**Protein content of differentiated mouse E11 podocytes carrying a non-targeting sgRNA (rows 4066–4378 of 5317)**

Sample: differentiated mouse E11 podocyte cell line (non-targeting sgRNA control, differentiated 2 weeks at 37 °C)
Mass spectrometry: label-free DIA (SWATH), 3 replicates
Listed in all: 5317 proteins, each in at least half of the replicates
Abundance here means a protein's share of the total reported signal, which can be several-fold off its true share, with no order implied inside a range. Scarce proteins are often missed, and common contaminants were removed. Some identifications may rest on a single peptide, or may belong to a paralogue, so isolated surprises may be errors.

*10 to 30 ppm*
Aars2; Aarsd1; Abca3; Abcb8; Abcg2; Abhd17b; Abraxas2; Abt1; Adgrl2; Agap3; Aldh16a1; Aldh1a3; Alg1; Ankrd44; Arhgap17; Arhgap24; Asap2; Aspscr1; Atn1; Atp11c; Atp2c1; Atpaf2; Atrn; Atxn1; B4galnt1; Baz1a; Bloc1s1; Camk2g; Camlg.
Card19; Carmil1; Ccn2; Ccnc; Ccnk; Ccnt1; Cdk12/Cdk13; Cdk19/Cdk8; Cdkn2a; Cep170; Cep170b; Chaf1a; Chd3; Cip2a; Cln5; Cmtm4; Cnksr3; Cnot7; Col12a1; Commd6; Coq10a; Cttnbp2nl; Cxxc5; Dcaf1; Ddrgk1; Dennd2a; Dhx38; Dnaaf10; Dync2h1.
Eed; Eefsec; Elp5; Entpd5; Epha4; Epn2; Erlec1; Exosc7; Ext2; Fam171a1; Fam234a; Fam3a; Fam8a1; Fam91a1; Fbxo38; Fbxo7; Fgd3; Fitm2; Flad1; Fntb; Foxk2; Frs2; Galnt1; Galnt14; Gdf15; Gdpd1; Gemin4; Ggps1; Glce.
Glt8d1; Gm56451; Gmppa; Golph3; Gpc6; Gpr89; Grik4; Grin3b; Gtf2a2; Gtpbp10; Gtpbp8; Guk1; Hdac3; Hmgn2; Hpcal1; Htatsf1; Inpp1; Ints12; Ints14; Ints15; Ints9; Ipo11; Iqgap3; Isca1; Islr; Itga6; Jam3; Junb; Kat7.
Kidins220; Kif4; Klhl9; Lbh; Ldah; Lgals9; Lias; Lmf1; Lrch4; Lrrc40; Lrrc57; LRWD1; Ltv1; Lypla2; Macrod1; Mak16; Map2k4; Map4k3; Map4k4; Map4k5; Mcub; Mdn1; Med1; Med12; Med30; Mif4gd; Mipep; Mlf2; Mlkl.
Mmp11; Mpdz; Mpp7; Mrfap1; Mrgbp; Mrpl10; Mrpl32; Mrpl34; Mrpl53; Mrps14; mt-Nd2; Mtif2; Mtmr10; Myo5b/Myo5a; Myo9b; Naa40; Nadk2; Ncaph; Necap1; Nelfe; Nf1; Nfya; Nfyb; Nisch; Nktr; Nob1; Nom1; Nop53; Notch4.
Nqo2; Nr2f6; Nrp1; Ntmt1; Nudt16l1; Ocrl; Osmr; Ovca2; Pank1/Pank3; Pard3; Pgghg; Phax; Phf3; Phf6; Pi4ka; Pik3c2a; Pik3r1; Pltp; Plxdc2; Plxnb1; Polr3c; Ppat; Ppfia3; Ppip5k2; Ppm1f; Ppp1r14b; Ppp2r5e; Prrc2b; Psenen.
Psme4; Psmg4; Ptdss1; Ptpn12; Ptprg; Ptprs; Ptrh1; Rai1; Rb1cc1; Rbm34; Rcor1; Relch; Rex1bd; Rexo4; Ric8a; Riok1; Rmdn2; Rmnd5a; Rnf40; Rsf1; Rufy1; Sbf1; Scly; Sema3a; Sfswap; Sirt2; Slc1a4; Slc22a23; Slc25a32.
Slc30a9; Slc35a1; Slc35e1; Slc38a10; Slc39a3; Slc6a17; Slmap; Snx8; Soat1; Sorbs3; Sorcs2; Sorl1; Spout1; Sqle; Srd5a3; Ssu72; Stat6; Steep1; Stim2; Stk38; Strn4; Stxbp2; Svip; Tacc3; Taf9b/Taf9; Taok3; Tap1; Tbc1d9b; Tbpl1.
Tgtp2/Tgtp1; Thnsl1; Timm10b; Timm29; Timp2; Tlr2; Tm2d3; Tm9sf1; Tmem168; Tmem223; Tmem259; Tmem65; Toe1; Tor2a; Trappc11; Trappc8; Trim59; Trmt6; Tspyl1; Ttc13; Tubgcp3; Txnip; Ubac2; Ube2a; Ube2o; Ube2r2; Ubp1; Ubr5; Uqcc2.
Uqcc5; Use1; Usp6nl; Usp8; Vangl1; Vars2; Vit; Vps16; Vps39; Vsig10l; Wac; Washc3; Wdr37; Wdr4; Wdr74; Wwc1; Xpo4; Yif1a; Yrdc; Zbtb45/Zbtb20; Zc3h18; Zc3hc1; Znhit6.